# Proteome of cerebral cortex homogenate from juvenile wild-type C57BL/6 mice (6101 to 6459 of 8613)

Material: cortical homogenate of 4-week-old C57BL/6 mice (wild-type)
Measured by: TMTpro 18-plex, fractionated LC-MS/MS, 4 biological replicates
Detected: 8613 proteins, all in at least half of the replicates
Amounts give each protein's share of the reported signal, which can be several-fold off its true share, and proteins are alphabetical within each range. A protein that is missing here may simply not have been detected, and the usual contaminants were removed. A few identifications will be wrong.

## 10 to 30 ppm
Uncharacterized protein C1orf122 homolog (1110065P20Rik); Uncharacterized protein C1orf21 homolog (1700025G04Rik); RIKEN cDNA 2900026A02 gene (2900026A02Rik); Aladin (Aaas); Costars family protein ABRACL (Abracl); Activin receptor type-1 (Acvr1); Activin receptor type-2A (Acvr2a); N-acyl-aromatic-L-amino acid amidohydrolase (carboxylate-forming) (Acy3); Adenosine deaminase (Ada); tRNA-specific adenosine deaminase 2 (Adat2); Adenosine receptor A1 (Adora1); Uncharacterized protein C11orf96 homolog (Ag2); A kinase anchor protein 11 (Akap11); Alpha-1,2-mannosyltransferase ALG9 (Alg9); Ankyrin repeat domain-containing protein 49 (Ankrd49); Amine oxidase [copper-containing] 3 (Aoc3); AP-1 complex subunit sigma-2 (Ap1s2); AP-4 complex subunit mu-1 (Ap4m1).
AP-5 complex subunit zeta-1 (Ap5z1); Beta-2-glycoprotein 1 (Apoh); Rho guanine nucleotide exchange factor 25 (Arhgef25); ADP-ribosylation factor-like protein 10 (Arl10); Armadillo repeat-containing X-linked protein 2 (Armcx2); Neutral ceramidase (Asah2); Activating signal cointegrator 1 complex subunit 2 (Ascc2); Ubiquitin-like protein ATG12 (Atg12); ATP synthase F(0) complex subunit C1, mitochondrial (Atp5mc1/Atp5mc3/Atp5mc2); B-cell lymphoma/leukemia 10 (Bcl10); Bifunctional apoptosis regulator (Bfar); BH3-interacting domain death agonist (Bid); BMP-2-inducible protein kinase (Bmp2k); BMS1 homolog, ribosome assembly protein (Yeast) (Bms1); Vesicle transport protein SEC20 (Bnip1); BCL2/adenovirus E1B 19 kDa protein-interacting protein 2 (Bnip2); BolA-like protein 3 (Bola3); Integrator complex assembly factor BRAT1 (Brat1).
Carbonic anhydrase 14 (Ca14); Carbonic anhydrase 5B, mitochondrial (Ca5b); CDK5 and ABL1 enzyme substrate 1 (Cables1); Calmodulin-lysine N-methyltransferase (Camkmt); Carbonyl reductase [NADPH] 2 (Cbr2); Coiled-coil domain containing 28A (Ccdc28a); Cyclin-T2 (Ccnt2); CD109 antigen (Cd109); CD151 antigen (Cd151); Cdc42 effector protein 1 (Cdc42ep1); Cell death-inducing p53-target protein 1 (Cdip1); Cyclin-dependent kinase 13 (Cdk13); Cyclin-dependent kinase 2-associated protein 1 (Cdk2ap1/Cdk2ap2); Threonylcarbamoyladenosine tRNA methylthiotransferase (Cdkal1); Cerebellar degeneration-related protein 2-like (Cdr2l); Centrosomal protein of 97 kDa (Cep97); Choline/ethanolaminephosphotransferase 1 (Cept1); Ceramide synthase 1 (Cers1).
Muscarinic acetylcholine receptor M4 (Chrm4); Cytosolic iron-sulfur assembly component 2B (Ciao2b); COX assembly mitochondrial protein homolog (Cmc1); Protein canopy homolog 4 (Cnpy4); Collagen alpha-1(XVIII) chain (Col18a1); Cytochrome c oxidase subunit 4 isoform 2, mitochondrial (Cox4i2); Cytochrome c oxidase subunit 6A2, mitochondrial (Cox6a2); Ceramide-1-phosphate transfer protein (Cptp); Cryptochrome-2 (Cry2); Beta-catenin-interacting protein 1 (Ctnnbip1); Cytoplasmic tRNA 2-thiolation protein 1 (Ctu1); Neuferricin (Cyb5d2); Cytochrome b-245 chaperone 1 (Cybc1); Cysteine and histidine-rich protein 1 (Cyhr1); Cytochrome P450 2S1 (Cyp2s1); Disabled homolog 1 (Dab1); DDB1- and CUL4-associated factor 1 (Dcaf1); dCTP pyrophosphatase 1 (Dctpp1).
DDRGK domain-containing protein 1 (Ddrgk1); RNA helicase (Ddx19b); ATP-dependent RNA helicase DDX25 (Ddx25); Decreased expression in renal and prostate cancer protein (Derpc); DNA fragmentation factor subunit alpha (Dffa); Dimethyladenosine transferase (Dimt1); Protein dispatched homolog 2 (Disp2); DNA methyltransferase 1-associated protein 1 (Dmap1); Dynamin-binding protein (Dnmbp); Double C2-like domain-containing protein beta (Doc2b); Dedicator of cytokinesis protein 5 (Dock5); 2-(3-amino-3-carboxypropyl)histidine synthase subunit 1 (Dph1); tRNA-dihydrouridine(20) synthase [NAD(P)+]-like (Dus2); Dynein light chain Tctex-type 3 (Dynlt3); 3-beta-hydroxysteroid-Delta(8),Delta(7)-isomerase (Ebp); EF-hand domain-containing protein D1 (Efhd1); Histone-lysine N-methyltransferase EHMT1 (Ehmt1); Etoposide-induced protein 2.4 (Ei24).
Cytosolic endo-beta-N-acetylglucosaminidase (Engase); Exosome complex exonuclease RRP42 (Exosc7); Exosome complex component RRP45 (Exosc9); Exostosin-like 2 (Extl2); Junctional adhesion molecule A (F11r); Prothrombin (F2); Fatty acid 2-hydroxylase (Fa2h); Protein lifeguard 2 (Faim2); Protein FAM107B (Fam107b); Protein FAM13C (Fam13c); Glycosaminoglycan xylosylkinase (Fam20b); Protocadherin Fat 4 (Fat4); F-box/LRR-repeat protein 4 (Fbxl4); F-box only protein 31 (Fbxo31); F-box/WD repeat-containing protein 5 (Fbxw5); Squalene synthase (Fdft1); Adrenodoxin, mitochondrial (Fdx1); Fibroblast growth factor 13 (Fgf13).
FK506-binding protein-like (Fkbpl); Folliculin (Flcn); FERM domain-containing protein 5 (Frmd5); Galactocerebrosidase (Galc); Glutathione hydrolase 5 proenzyme (Ggt5); D-glucuronyl C5-epimerase (Glce); Glutaredoxin-2, mitochondrial (Glrx2); Glycerate kinase (Glyctk); PRA1 family protein (Gm45208); Guanine nucleotide-binding protein subunit alpha-14 (Gna14); Golgi phosphoprotein 3-like (Golph3l); Glutathione S-transferase theta-1 (Gstt1); General transcription factor IIE subunit 1 (Gtf2e1); General transcription factor IIF subunit 1 (Gtf2f1); Histone deacetylase 1 (Hdac1); Methyltransferase HEMK2 (Hemk2); Protein Hikeshi (Hikeshi); Helicase-like transcription factor (Hltf).
Non-histone chromosomal protein HMG-14 (Hmgn1); Hydroxylysine kinase (Hykk); Immunoglobulin superfamily DCC subclass member 4 (Igdcc4); Immunoglobulin heavy constant gamma 2B (Ighg2b); InaF motif containing 2 (Inafm2); Integrator complex subunit 9 (Ints9); Ubiquitin-like protein ISG15 (Isg15); Interferon-stimulated 20 kDa exonuclease-like 2 (Isg20l2); Integrin beta-3 (Itgb3); Inter-alpha-trypsin inhibitor heavy chain H3 (Itih3); Integral membrane protein 2A (Itm2a); Jupiter microtubule associated homolog 2 (Jpt2); KN motif and ankyrin repeat domains 1 (Kank1); KN motif and ankyrin repeat domain-containing protein 4 (Kank4); Histone acetyltransferase KAT7 (Kat7); Potassium channel subfamily K member 2 (Kcnk2); Lysine-specific demethylase 2A (Kdm2a); KH homology domain-containing protein 4 (Khdc4).
Kinesin-like protein KIFC3 (Kifc3); Kelch-like protein 26 (Klhl26); Histone-lysine N-methyltransferase 2A (Kmt2a); KICSTOR complex protein kaptin (Kptn); Trans-L-3-hydroxyproline dehydratase (L3hypdh); Xylosyl- and glucuronyltransferase LARGE1 (Large1); Protein LBH (Lbh); Leukocyte receptor cluster member 1 homolog (Leng1); Galectin-9 (Lgals9); Legumain (Lgmn); LIM domain-containing protein 2 (Limd2); Leucine-rich repeat and immunoglobulin-like domain-containing nogo receptor-interacting protein 2 (Lingo2); Leucine-rich repeat-containing protein 14 (Lrrc14); Leucine-rich repeat-containing protein 24 (Lrrc24); U6 snRNA-associated Sm-like protein LSm6 (Lsm6); MAGE family member E2 (Magee2); Beta-mannosidase (Manba); Mitogen-activated protein kinase kinase kinase 9 (Map3k9).
Mitogen-activated protein kinase 14 (Mapk14); C-Jun-amino-terminal kinase-interacting protein 2 (Mapk8ip2); Mini-chromosome maintenance complex-binding protein (Mcmbp); Mediator of RNA polymerase II transcription subunit 15 (Med15); [F-actin]-monooxygenase MICAL2 (Mical2); Probable E3 ubiquitin-protein ligase MID2 (Mid2); ER membrane protein complex subunit 5 (Mmgt1); Molybdopterin synthase sulfur carrier subunit (Mocs2); Mortality factor 4-like protein 1 (Morf4l1); M-phase phosphoprotein 8 (Mphosph8); Large ribosomal subunit protein mL63 (Mrpl57); Small ribosomal subunit protein uS12m (Mrps12); Translation initiation factor IF-3, mitochondrial (Mtif3); Phosphatidylinositol-3,5-bisphosphate 3-phosphatase MTMR14 (Mtmr14); Myosin regulatory light polypeptide 9 (Myl9); N-alpha-acetyltransferase 38, NatC auxiliary subunit (Naa38); H/ACA ribonucleoprotein complex non-core subunit NAF1 (Naf1); Alpha-N-acetylglucosaminidase (Naglu).
N-acetylaspartate synthetase (Nat8l); Neuron navigator 2 (Nav2); Serine/threonine-protein kinase Nek1 (Nek1); NF-kappa-B inhibitor-interacting Ras-like protein 2 (Nkiras2); Nucleolar complex protein 2 homolog (Noc2l); Nucleolar protein 4 (Nol4); Nuclear receptor subfamily 2 group C member 2 (Nr2c2); Nuclear respiratory factor 1 (Nrf1); Histone-lysine N-methyltransferase NSD2 (Nsd2); 5-cytosine rRNA methyltransferase NSUN4 (Nsun4); Cytosolic Fe-S cluster assembly factor NUBP2 (Nubp2); Nucleotide triphosphate diphosphatase NUDT15 (Nudt15); Oligodendrocyte transcription factor 1 (Olig1); Platelet-activating factor acetylhydrolase 2, cytoplasmic (Pafah2); Palladin (Palld); Poly(A) polymerase alpha (Papola); Protocadherin gamma A3 (Pcdhga3); Protocadherin gamma A8 (Pcdhga8).
mRNA (2'-O-methyladenosine-N(6)-)-methyltransferase (Pcif1); Peroxisomal membrane protein PEX16 (Pex16); Peroxisome assembly protein 26 (Pex26); Peroxisomal biogenesis factor 3 (Pex3); Phosphatase and actin regulator 4 (Phactr4); Phosphorylase b kinase regulatory subunit alpha, liver isoform (Phka2); PH domain leucine-rich repeat-containing protein phosphatase 2 (Phlpp2); Pyridoxal phosphate phosphatase PHOSPHO2 (Phospho2); PILR alpha-associated neural protein (Pianp); Phosphatidylinositol 4-phosphate 5-kinase type-1 beta (Pip5k1b); cAMP-dependent protein kinase inhibitor gamma (Pkig); 1-phosphatidylinositol 4,5-bisphosphate phosphodiesterase delta-3 (Plcd3); Pleckstrin homology domain-containing family F member 2 (Plekhf2); Pleckstrin homology domain-containing family O member 1 (Plekho1); Procollagen-lysine,2-oxoglutarate 5-dioxygenase 1 (Plod1); Phospholipid phosphatase-related protein type 5 (Plppr5); Phosphomevalonate kinase (Pmvk); DNA-directed RNA polymerase II subunit RPB3 (Polr2c).
DNA-directed RNA polymerase (Polr3a); DNA-directed RNA polymerase III subunit RPC5 (Polr3e); Protein phosphatase 1 regulatory subunit 14C (Ppp1r14c); PRA1 family protein 2 (Praf2); Lysosomal Pro-X carboxypeptidase (Prcp); Protein arginine N-methyltransferase 3 (Prmt3); Prolyl-tRNA synthetase associated domain-containing protein 1 (Prorsd1); Proline-rich protein 18 (Prr18); 26S proteasome non-ATPase regulatory subunit 10 (Psmd10); Pseudouridylate synthase 7 homolog (Pus7); tRNA pseudouridine synthase-like 1 (Pusl1); Poliovirus receptor (Pvr); Splicing factor C9orf78 homolog (Q3TQI7); small monomeric GTPase (Rab37); RNA-binding protein 45 (Rbm45); RNA-binding protein 7 (Rbm7); RNA 3'-terminal phosphate cyclase-like protein (Rcl1); REST corepressor 1 (Rcor1).
Rhophilin-2 (Rhpn2); Protein RIC-3 (Ric3); Ribonuclease 4 (Rnase4); E3 ubiquitin ligase Rnf121 (Rnf121); E3 ubiquitin-protein ligase RNF13 (Rnf13); E3 ubiquitin ligase Rnf157 (Rnf157); E3 ubiquitin-protein ligase RING2 (Rnf2); E3 ubiquitin-protein ligase RNF213 (Rnf213); E3 ubiquitin-protein ligase Rnf220 (Rnf220); E3 ubiquitin-protein ligase RNF34 (Rnf34); Ribonuclease P protein subunit p30 (Rpp30); Ras-related GTP-binding protein D (Rragd); Arginine/serine-rich coiled-coil protein 2 (Rsrc2); Reticulon-4 receptor-like 1 (Rtn4rl1); AP-4 complex accessory subunit RUSC2 (Rusc2); Histone deacetylase complex subunit SAP30L (Sap30l); Thialysine N-epsilon-acetyltransferase (Sat2); SR-related and CTD-associated factor 4 (Scaf4).
Sterol regulatory element-binding protein cleavage-activating protein (Scap); Sodium channel protein type 7 subunit alpha (Scn7a); Scrapie-responsive protein 1 (Scrg1); Signal peptide, CUB and EGF-like domain-containing protein 1 (Scube1); Syntenin-1 (Sdcbp); Splicing regulator SDE2 (Sde2); Succinate dehydrogenase [ubiquinone] cytochrome b small subunit, mitochondrial (Sdhd); Serine dehydratase-like (Sdsl); Thioredoxin reductase-like selenoprotein T (Selenot); Plasma protease C1 inhibitor (Serping1); SH3 domain-binding protein 5-like (Sh3bp5l); Sedoheptulokinase (Shpk); Sigma non-opioid intracellular receptor 1 (Sigmar1); SLAIN motif-containing protein 2 (Slain2); Sialin (Slc17a5); Peroxisomal membrane protein PMP34 (Slc25a17); Mitochondrial 2-oxodicarboxylate carrier (Slc25a21); Zinc transporter ZIP11 (Slc39a11).
Zinc transporter ZIP3 (Slc39a3); Proton-associated sugar transporter A (Slc45a1); High affinity cationic amino acid transporter 1 (Slc7a1); Pre-mRNA-splicing factor SLU7 (Slu7); SWI/SNF complex subunit SMARCC1 (Smarcc1); SWI/SNF-related matrix-associated actin-dependent regulator of chromatin subfamily D member 3 (Smarcd3); Small integral membrane protein 13 (Smim13); Small integral membrane protein 18 (Smim18); Small integral membrane protein 8 (Smim8); Synaptosomal-associated protein 23 (Snap23); Sorting nexin-29 (Snx29); Sterol O-acyltransferase 1 (Soat1); Sine oculis-binding protein homolog (Sobp); Ankyrin repeat domain-containing protein SOWAHA (Sowaha); Sperm-associated antigen 1 (Spag1); SPARC (Sparc); Protein spinster homolog 1 (Spns1); Signal peptide peptidase-like 2A (Sppl2a).
Signal peptide peptidase-like 2B (Sppl2b); Alpha-2,8-sialyltransferase 8E (St8sia5); STING ER exit protein (Steep1); Serine/threonine-protein kinase 16 (Stk16); Serine/threonine-protein kinase 3 (Stk3); Storkhead-box protein 2 (Stox2); Syntaxin-17 (Stx17); SURP and G-patch domain-containing protein 1 (Sugp1); Synaptotagmin-4 (Syt4); TGF-beta-activated kinase 1 and MAP3K7-binding protein 3 (Tab3); Transcription initiation factor TFIID subunit 9 (Taf9/Taf9b); Tafazzin (Tafazzin); TBC1 domain family member 14 (Tbc1d14); TBC1 domain family member 25 (Tbc1d25); TANK-binding kinase 1-binding protein 1 (Tbkbp1); Telomere length regulation protein TEL2 homolog (Telo2); Telomeric repeat-binding factor 2-interacting protein 1 (Terf2ip); L-threonine aldolase (Tha1).
THO complex subunit 7 homolog (Thoc7); Mitochondrial import inner membrane translocase subunit Tim17-A (Timm17a); Complex I assembly factor TIMMDC1, mitochondrial (Timmdc1); Translation machinery-associated protein 16 (Tma16); Translation machinery-associated protein 7 (Tma7); Transmembrane emp24 domain-containing protein 5 (Tmed5); Complex I assembly factor TMEM126B, mitochondrial (Tmem126b); Transmembrane protein 135 (Tmem135); Putative divalent cation/proton antiporter TMEM165 (Tmem165); Transmembrane protein 169 (Tmem169); Transmembrane protein 19 (Tmem19); Transmembrane protein 192 (Tmem192); Transmembrane protein 223 (Tmem223); Membralin (Tmem259); Transmembrane protein 266 (Tmem266); Transmembrane protein 278 (Tmem278); Transmembrane protein 62 (Tmem62); DGAT1/2-independent enzyme synthesizing storage lipids (Tmem68).
Tumor necrosis factor alpha-induced protein 8 (Tnfaip8); Torsin-1B (Tor1b); TNF receptor-associated factor 2 (Traf2); TNF receptor-associated factor 6 (Traf6); Trafficking protein particle complex subunit 2 (Trappc2); E3 ubiquitin-protein ligase TRIM35 (Trim35); TRIO and F-actin-binding protein (Triobp); Multifunctional methyltransferase subunit TRM112-like protein (Trmt112); tRNA (guanine(27)-N(2))-dimethyltransferase (Trmt1l); Tubulin polyglutamylase TTLL7 (Ttll7); Gamma-tubulin complex component 5 (Tubgcp5); Tubby-related protein 4 (Tulp4); Gamma-taxilin (Txlng); Ubiquitin-associated protein 1 (Ubap1); Netrin receptor UNC5D (Unc5d); Ubiquitin carboxyl-terminal hydrolase 30 (Usp30); U3 small nucleolar RNA-associated protein 15 homolog (Utp15); VIP peptides (Vip).
Vacuolar ATPase assembly protein VMA12 (Vma12); Vacuolar protein sorting-associated protein 37A (Vps37a); V-set and transmembrane domain-containing protein 2-like protein (Vstm2l); von Willebrand factor (Vwf); Wings apart-like protein homolog (Wapl); Ribosome biogenesis protein WDR12 (Wdr12); GATOR2 complex protein WDR24 (Wdr24); WD repeat-containing protein 3 (Wdr3); XK-related protein 7 (Xkr7); YTH domain-containing family protein 2 (Ythdf2); Zinc finger and BTB domain-containing protein 11 (Zbtb11); Zinc finger and BTB domain-containing protein 20 (Zbtb20); Zinc finger CCCH domain-containing protein 6 (Zc3h6); AN1-type zinc finger protein 1 (Zfand1); Zinc finger protein 148 (Znf148); Zinc finger protein 800 (Znf800); E3 ubiquitin-protein ligase ZNRF1 (Znrf1).